# Negative-mode targeted lipid panel of wild-type human iPSC-derived microglia recovered from hCSF1 mouse brain

Human iPSC-derived microglia carrying a CSF1R inhibitor-resistance mutation were engrafted into human-CSF1 mice, and a CSF1R inhibitor was used to deplete the mouse's own microglia so the human cells could replace them. About six and a half months later the human cells were purified from the brain by myelin removal and magnetic depletion of mouse cells. These are wild-type (PILRA-intact) cells from hosts without amyloid transgenes, profiled with a targeted lipid panel in negative ion mode.

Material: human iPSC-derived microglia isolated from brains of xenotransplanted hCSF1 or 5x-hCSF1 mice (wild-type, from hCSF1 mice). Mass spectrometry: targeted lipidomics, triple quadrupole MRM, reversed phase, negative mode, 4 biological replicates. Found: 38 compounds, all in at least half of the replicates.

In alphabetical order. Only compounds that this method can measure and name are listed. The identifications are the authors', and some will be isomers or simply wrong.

| name | seen in |
| --- | --- |
| Arachidonic acid | 3/4 |
| BMP 22:6_22:6 | 3/4 |
| Cholesterol sulfate | 4/4 |
| LPE 18:0 | 4/4 |
| Oleic acid | 4/4 |
| PA 16:0_18:1 | 4/4 |
| Palmitic acid | 4/4 |
| Palmitoleic acid | 4/4 |
| PE O-16:0/20:4 | 4/4 |
| PE O-16:0/22:6 | 4/4 |
| PE O-18:0/20:4 | 4/4 |
| PE O-18:0/22:6 | 4/4 |
| PE P-16:0/20:4 | 4/4 |
| PE P-16:0/22:4 | 4/4 |
| PE P-16:0/22:6 | 4/4 |
| PE P-18:0/18:1 | 4/4 |
| PE P-18:0/18:2 | 2/4 |
| PE P-18:0/20:4 | 4/4 |
| PE P-18:0/22:6 | 4/4 |
| PE P-18:1/20:4 | 4/4 |
| PE P-18:1/22:6 | 4/4 |
| PG 16:0_18:1 | 4/4 |
| PI 16:0_18:1 | 2/4 |
| PI 16:0_20:4 | 4/4 |
| PI 16:0_22:6 | 2/4 |
| PI 18:0_18:1 | 2/4 |
| PI 18:0_20:4 | 4/4 |
| PI 18:0_22:6 | 2/4 |
| PI 18:1_18:1 | 2/4 |
| PS 16:0_18:1 | 3/4 |
| PS 18:0_18:1 | 4/4 |
| PS 18:0_20:4 | 4/4 |
| PS 18:0_22:6 | 4/4 |
| PS 18:1_18:1 | 4/4 |
| SHexCer 18:1;O2/18:0 | 4/4 |
| SHexCer 18:1;O2/24:0 | 4/4 |
| SHexCer 18:1;O2/24:1 | 4/4 |
| SHexCer 18:1;O2/24:1;O | 4/4 |

Ether-linked and plasmalogen phosphatidylethanolamines make up a large part of the panel, alongside phosphatidylinositols, phosphatidylserines, free fatty acids and bis(monoacylglycero)phosphate. Bis(monoacylglycero)phosphate is a lipid of late endosomes and lysosomes and is used as a readout of endo-lysosomal function. Sulfatides are characteristic myelin lipids, so their presence in cells isolated from brain could reflect phagocytosed myelin or carryover rather than microglial synthesis.